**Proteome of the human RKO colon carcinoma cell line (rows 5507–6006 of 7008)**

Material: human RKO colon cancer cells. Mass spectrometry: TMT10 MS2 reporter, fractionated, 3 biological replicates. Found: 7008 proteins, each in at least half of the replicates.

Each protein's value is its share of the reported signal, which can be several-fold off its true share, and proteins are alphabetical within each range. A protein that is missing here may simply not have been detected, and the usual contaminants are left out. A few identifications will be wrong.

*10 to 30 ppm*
  ABCB6 [Q9NP58]
  ABHD3 [Q8WU67]
  ABL2 [P42684]
  ACOT13 [Q9NPJ3]
  ACSF3 [Q4G176]
  ACSS3 [Q9H6R3]
  ACYP1 [P07311]
  ADA [P00813]
  ADGRA2 [Q96PE1]
  AFAP1 [Q8N556]
  AIDA [Q96BJ3]
  AJUBA [Q96IF1]
  AKR7L [Q8NHP1]
  ALAD [P13716]
  ALG13 [Q9NP73]
  ALG2 [Q9H553]
  ANKRD27 [Q96NW4]
  ANKRD54 [Q6NXT1]
  ANO8 [Q9HCE9]
  AP1M2 [Q9Y6Q5]
  AP3S1 [Q92572]
  AP4B1 [Q9Y6B7]
  AP4E1 [Q9UPM8]
  AP4S1 [Q9Y587]
  APOO [Q9BUR5]
  ARFRP1 [Q13795]
  ARHGAP10 [A1A4S6]
  ARHGAP22 [Q7Z5H3]
  ARHGAP42 [A6NI28]
  ARHGDIB [P52566]
  ARHGEF10L [Q9HCE6]
  ARL6IP6 [Q8N6S5]
  ARL8B [Q9NVJ2]
  ARRB1 [P49407]
  ASAH1 [Q13510]
  ASF1A [Q9Y294]
  ASS1 [P00966]
  ATF6 [P18850]
  ATG101 [Q9BSB4]
  ATM [Q13315]
  ATP11A [P98196]
  ATP2B3 [Q16720]
  ATP5ME [P56385]
  ATP5MJ [P56378]
  ATP6AP1 [Q15904]
  ATXN7L3 [Q14CW9]
  ATXN7L3B [Q96GX2]
  AUTS2 [Q8WXX7]
  AXIN1 [O15169]
  B3GALT6 [Q96L58]
  B4GALT7 [Q9UBV7]
  BAG1 [Q99933]
  BCAR3 [O75815]
  BCL2L12 [Q9HB09]
  BDP1 [A6H8Y1]
  BLOC1S2 [Q6QNY1]
  BMP2K [Q9NSY1]
  BORCS6 [Q96GS4]
  BORCS7 [Q96B45]
  BRK1 [Q8WUW1]
  C1orf122 [Q6ZSJ8]
  C2orf76 [Q3KRA6]
  C9orf40 [Q8IXQ3]
  CAMKMT [Q7Z624]
  CCDC138 [Q96M89]
  CCDC14 [Q49A88]
  CCDC32 [Q9BV29]
  CCDC71 [Q8IV32]
  CCDC71L [Q8N9Z2]
  CCDC77 [Q9BR77]
  CCDC97 [Q96F63]
  CCN2 [P29279]
  CCNDBP1 [O95273]
  CCPG1 [Q9ULG6]
  CD40 [P25942]
  CDC42EP4 [Q9H3Q1]
  CDC42EP5 [Q6NZY7]
  CDIPT [O14735]
  CDK16 [Q00536]
  CDK2AP1/CDK2AP2 [O14519]
  CDO1 [Q16878]
  CEBPB [P17676]
  CENPB [P07199]
  CENPU [Q71F23]
  CEP112 [Q8N8E3]
  CEP83 [Q9Y592]
  CFI [P05156]
  CHPF [Q8IZ52]
  CIAO2A [Q9H5X1]
  CIAO3 [Q9H6Q4]
  CIBAR1 [A1XBS5]
  CIC [Q96RK0]
  CKS1B [P61024]
  CLCN7 [P51798]
  CLP1 [Q92989]
  CMC4 [P56277]
  CNNM4 [Q6P4Q7]
  COL18A1 [P39060]
  COMMD6 [Q7Z4G1]
  COMMD8 [Q9NX08]
  COP1 [Q8NHY2]
  COQ5 [Q5HYK3]
  CORO2A [Q92828]
  COX11 [Q9Y6N1]
  COX15 [Q7KZN9]
  COX17 [Q14061]
  COX19 [Q49B96]
  COX7A2L [O14548]
  CPVL [Q9H3G5]
  CRELD1 [Q96HD1]
  CTDSP1/CTDSPL [Q9GZU7]
  CTSK [P43235]
  CUTC [Q9NTM9]
  CYB5R4 [Q7L1T6]
  DCAF11 [Q8TEB1]
  DCAF6 [Q58WW2]
  DENND11 [A4D1U4]
  DEPDC1 [Q5TB30]
  DHDDS [Q86SQ9]
  DHTKD1 [Q96HY7]
  DHX35 [Q9H5Z1]
  DIPK2A [Q8NDZ4]
  DNAL1 [Q4LDG9]
  DNLZ [Q5SXM8]
  DPAGT1 [Q9H3H5]
  DPH1 [Q9BZG8]
  DTNA [Q9Y4J8]
  DTNB [O60941]
  DTNBP1 [Q96EV8]
  DUSP11 [O75319]
  DYNC2I1 [Q8WVS4]
  E2F3 [O00716]
  E4F1 [Q66K89]
  EBAG9 [O00559]
  EDEM3 [Q9BZQ6]
  EEF1AKMT1 [Q8WVE0]
  EEFSEC [P57772]
  EMC10 [Q5UCC4]
  EMC3 [Q9P0I2]
  ENPP4 [Q9Y6X5]
  EPC2 [Q52LR7]
  EPG5 [Q9HCE0]
  ERAP2 [Q6P179]
  ERCC1 [P07992]
  ERCC6 [Q03468]
  ESRRA [P11474]
  EXTL3 [O43909]
  FAAP100 [Q0VG06]
  FADD [Q13158]
  FAM118A [Q9NWS6]
  FAM20B [O75063]
  FAM83D [Q9H4H8]
  FARP2 [O94887]
  FBXL20 [Q96IG2]
  FBXO22 [Q8NEZ5]
  FBXO44 [Q9H4M3]
  FBXW2 [Q9UKT8]
  FCHSD1 [Q86WN1]
  FEM1A [Q9BSK4]
  FGD4 [Q96M96]
  FHIP2B [Q86V87]
  FOXO1 [Q12778]
  FRYL [O94915]
  FSD1L [Q9BXM9]
  FUT8 [Q9BYC5]
  G6PC3 [Q9BUM1]
  GALNT4 [Q8N4A0]
  GBP2 [P32456]
  GDE1 [Q9NZC3]
  GEMIN6 [Q8WXD5]
  GEMIN7 [Q9H840]
  GLT8D1 [Q68CQ7]
  GM2A [P17900]
  GMPR [P36959]
  GPBP1 [Q86WP2]
  GPRC5A [Q8NFJ5]
  GRK6 [P43250]
  GSKIP [Q9P0R6]
  GSTT2B/GSTT2 [P0CG30]
  GUSB [P08236]
  HAUS2 [Q9NVX0]
  HERC5 [Q9UII4]
  HIBADH [P31937]
  HIKESHI [Q53FT3]
  HIRA [P54198]
  HLA-B [P01889]
  HMGXB3 [Q12766]
  HOMER1 [Q86YM7]
  HS1BP3 [Q53T59]
  HSD17B7 [P56937]
  HTRA2 [O43464]
  IBA57 [Q5T440]
  IBTK [Q9P2D0]
  IFIH1 [Q9BYX4]
  IFNGR1 [P15260]
  IFT56 [A0AVF1]
  IFT57 [Q9NWB7]
  IMPA2 [O14732]
  INTS8 [Q75QN2]
  IP6K1 [Q92551]
  IRF3 [Q14653]
  ITGA5 [P08648]
  JADE2 [Q9NQC1]
  JMJD6 [Q6NYC1]
  JUND [P17535]
  KANSL3 [Q9P2N6]
  KATNAL1 [Q9BW62]
  KCTD15 [Q96SI1]
  KDM4A [O75164]
  KDM5B [Q9UGL1]
  KGD4 [P82909]
  KIF3C [O14782]
  KLHL21 [Q9UJP4]
  KLHL25 [Q9H0H3]
  L3MBTL2 [Q969R5]
  L3MBTL3 [Q96JM7]
  LAMTOR3 [Q9UHA4]
  LAMTOR4 [Q0VGL1]
  LATS1 [O95835]
  LDB1 [Q86U70]
  LGALS3 [P17931]
  LIAT1 [Q6ZQX7]
  LIG4 [P49917]
  LMAN2L [Q9H0V9]
  LPCAT2 [Q7L5N7]
  LPIN2 [Q92539]
  LRG1 [P02750]
  LRRC57 [Q8N9N7]
  LRRCC1 [Q9C099]
  LSM7 [Q9UK45]
  LTBR [P36941]
  LYRM1 [O43325]
  MACIR [Q96GV9]
  MAD2L2 [Q9UI95]
  MAFF [Q9ULX9]
  MANBA [O00462]
  MAP1A [P78559]
  MAP1LC3B/MAP1LC3B2 [Q9GZQ8]
  MARVELD2 [Q8N4S9]
  MBD2 [Q9UBB5]
  MCRIP1 [C9JLW8]
  MECOM [Q03112]
  MEN1 [O00255]
  METTL18 [O95568]
  METTL21A [Q8WXB1]
  METTL26 [Q96S19]
  MEX3D [Q86XN8]
  MFHAS1 [Q9Y4C4]
  MGAT1 [P26572]
  MICOS10 [Q5TGZ0]
  MICU2 [Q8IYU8]
  MID1IP1 [Q9NPA3]
  MIER1 [Q8N108]
  MIF4GD [A9UHW6]
  MKNK1 [Q9BUB5]
  MKRN1 [Q9UHC7]
  MLLT10 [P55197]
  MMADHC [Q9H3L0]
  MNT [Q99583]
  MOB3A [Q96BX8]
  MOCOS [Q96EN8]
  MOSPD2 [Q8NHP6]
  MRFAP1 [Q9Y605]
  MRPL10 [Q7Z7H8]
  MRPL27 [Q9P0M9]
  MRPL34 [Q9BQ48]
  MRPL42 [Q9Y6G3]
  MRPL55 [Q7Z7F7]
  MRPS10 [P82664]
  MRPS11 [P82912]
  MRPS33 [Q9Y291]
  MSL3 [Q8N5Y2]
  MT1M [Q8N339]
  MTARC1 [Q5VT66]
  MTFMT [Q96DP5]
  MTRES1 [Q9P0P8]
  MTX3 [Q5HYI7]
  MUL1 [Q969V5]
  MYL9 [P24844]
  MYO9A [B2RTY4]
  NAA40 [Q86UY6]
  NAB1 [Q13506]
  NCBP2AS2 [Q69YL0]
  NCKAP5L [Q9HCH0]
  NDC1 [Q9BTX1]
  NDEL1 [Q9GZM8]
  NDFIP2 [Q9NV92]
  NDUFA7 [O95182]
  NDUFB1 [O75438]
  NFE2L1 [Q14494]
  NFKBIB [Q15653]
  NKAPD1 [Q6ZUT1]
  NKIRAS2 [Q9NYR9]
  NOP10 [Q9NPE3]
  NOS1AP [O75052]
  NRDE2 [Q9H7Z3]
  NUFIP1 [Q9UHK0]
  ODF2 [Q5BJF6]
  OSBPL10 [Q9BXB5]
  OSTF1 [Q92882]
  OVCA2 [Q8WZ82]
  PABIR1 [Q96E09]
  PAM [P19021]
  PARL [Q9H300]
  PARP12 [Q9H0J9]
  PATZ1 [Q9HBE1]
  PBX1/PBX3 [P40424]
  PCIF1 [Q9H4Z3]
  PDE8A [O60658]
  PDLIM4 [P50479]
  PECR [Q9BY49]
  PHACTR2 [O75167]
  PHF12 [Q96QT6]
  PHF20 [Q9BVI0]
  PHF21A [Q96BD5]
  PHLDA2 [Q53GA4]
  PIAS1 [O75925]
  PIAS4 [Q8N2W9]
  PICK1 [Q9NRD5]
  PIGA [P37287]
  PIGT [Q969N2]
  PIK3AP1 [Q6ZUJ8]
  PIMREG [Q9BSJ6]
  PIN4 [Q9Y237]
  PIP4K2A [P48426]
  PIP4P1 [Q86T03]
  PIR [O00625]
  PJA2 [O43164]
  PKD2 [Q13563]
  PLEKHA1 [Q9HB21]
  PLEKHF2 [Q9H8W4]
  PLEKHJ1 [Q9NW61]
  PLIN4 [Q96Q06]
  PMAIP1 [Q13794]
  PMF1 [Q6P1K2]
  PNO1 [Q9NRX1]
  POMGNT2 [Q8NAT1]
  POP4 [O95707]
  PPCDC [Q96CD2]
  PPP1R16A [Q96I34]
  PPP1R35 [Q8TAP8]
  PPP1R37 [O75864]
  PPP2R5A [Q15172]
  PRDM10 [Q9NQV6]
  PRKAB1 [Q9Y478]
  PRKAR1B [P31321]
  PRR12 [Q9ULL5]
  PRTFDC1 [Q9NRG1]
  PSEN1 [P49768]
  PSMF1 [Q92530]
  PSPH [P78330]
  PTDSS2 [Q9BVG9]
  PTPRG [P23470]
  PTRH1 [Q86Y79]
  RAB27A [P51159]
  RAB2B [Q8WUD1]
  RAB33B [Q9H082]
  RAB9A [P51151]
  RABGAP1L [B7ZAP0]
  RAD17 [O75943]
  RALGAPA2 [Q2PPJ7]
  RASGRP2 [Q7LDG7]
  RBM45 [Q8IUH3]
  RECQL4 [O94761]
  REL [Q04864]
  RELCH [Q9P260]
  RETREG3 [Q86VR2]
  RFWD3 [Q6PCD5]
  RHBDD3 [Q9Y3P4]
  RHBDF2 [Q6PJF5]
  RHOB [P62745]
  RNF167 [Q9H6Y7]
  RNF7 [Q9UBF6]
  RNPC3 [Q96LT9]
  RP9 [Q8TA86]
  RPGRIP1L [Q68CZ1]
  RPP40 [O75818]
  SAMD4A [Q9UPU9]
  SAP30 [O75446]
  SAP30L [Q9HAJ7]
  SARAF [Q96BY9]
  SASH1 [O94885]
  SATB2 [Q9UPW6]
  SCAMP2 [O15127]
  SEC22A [Q96IW7]
  SEL1L3 [Q68CR1]
  SELENOK [Q9Y6D0]
  SEPHS1 [P49903]
  SEPTIN5 [Q99719]
  SF3B5 [Q9BWJ5]
  SH3PXD2A [Q5TCZ1]
  SHPK [Q9UHJ6]
  SHROOM3 [Q8TF72]
  SIAE [Q9HAT2]
  SIX4 [Q9UIU6]
  SKIL [P12757]
  SLC25A33/SLC25A36 [Q9BSK2]
  SLC35E1 [Q96K37]
  SLC41A3/SLC41A1/SLC41A2 [Q96GZ6]
  SLC5A3 [P53794]
  SLC7A6OS [Q96CW6]
  SLIT3 [O75094]
  SMIM12 [Q96EX1]
  SMPDL3B [Q92485]
  SNTB1 [Q13884]
  SNX13 [Q9Y5W8]
  SNX16 [P57768]
  SORBS1 [Q9BX66]
  SP2 [Q02086]
  SP3 [Q02447]
  SPRYD7 [Q5W111]
  STK35 [Q8TDR2]
  STX16 [O14662]
  STXBP6 [Q8NFX7]
  SUMO3 [P55854]
  SVBP [Q8N300]
  TAF10 [Q12962]
  TAF1C [Q15572]
  TAX1BP3 [O14907]
  TBC1D17 [Q9HA65]
  TBC1D2 [Q9BYX2]
  TBC1D22A [Q8WUA7]
  TBC1D22B [Q9NU19]
  TBCEL [Q5QJ74]
  TBP/TBPL2 [P20226]
  TDP2 [O95551]
  TEAD1/TEAD4/TEAD3 [P28347]
  TESC [Q96BS2]
  TFE3 [P19532]
  TLE5 [Q08117]
  TMED5 [Q9Y3A6]
  TMEM120A [Q9BXJ8]
  TMEM126A [Q9H061]
  TMEM131L [A2VDJ0]
  TMEM160 [Q9NX00]
  TMEM65 [Q6PI78]
  TMSB10 [P63313]
  TNFAIP8 [O95379]
  TNIP2 [Q8NFZ5]
  TNS3 [Q68CZ2]
  TOM1L2 [Q6ZVM7]
  TPPP [O94811]
  TPRKB [Q9Y3C4]
  TPRN [Q4KMQ1]
  TRAPPC10 [P48553]
  TRAPPC6B [Q86SZ2]
  TRIM44 [Q96DX7]
  TRIM5 [Q9C035]
  TRMT44 [Q8IYL2]
  TRPT1 [Q86TN4]
  TSPAN3 [O60637]
  TSSC4 [Q9Y5U2]
  TSTD1 [Q8NFU3]
  TUBGCP6 [Q96RT7]
  TXN2 [Q99757]
  UBAC2 [Q8NBM4]
  UBE2A [P49459]
  UBN1 [Q9NPG3]
  UBOX5 [O94941]
  UBP1 [Q9NZI7]
  ULBP3 [Q9BZM4]
  ULK3 [Q6PHR2]
  UNG [P13051]
  USP42 [Q9H9J4]
  UVRAG [Q9P2Y5]
  VAMP8 [Q9BV40]
  VEZF1 [Q14119]
  VKORC1L1 [A0A3B3ISV4]
  VPS39 [Q96JC1]
  VPS51 [Q9UID3]
  WDCP [Q9H6R7]
  WDFY2 [Q96P53]
  WDR24 [Q96S15]
  WDR45B [Q5MNZ6]
  WWTR1 [Q9GZV5]
  XYLB [O75191]
  YBEY [P58557]
  YIPF5 [Q969M3]
  YTHDF1 [Q9BYJ9]
  ZBTB40 [Q9NUA8]
  ZBTB9 [Q96C00]
  ZC3H10 [Q96K80]
  ZFAND3 [Q9H8U3]
  ZFP37 [Q9Y6Q3]
  ZFPL1 [O95159]
  ZFX [P17010]
  ZFYVE9 [O95405]
  ZNF114 [Q8NC26]
  ZNF219 [Q9P2Y4]
  ZNF280D [Q6N043]
  ZNF281 [Q9Y2X9]
  ZNF346 [Q9UL40]
  ZNF428 [Q96B54]
  ZNF440 [Q8IYI8]
  ZNF516 [Q92618]
  ZNF574 [Q6ZN55]
  ZNF579 [Q8NAF0]
  ZNF629 [Q9UEG4]
  ZNF672 [Q499Z4]
  ZNF703 [Q9H7S9]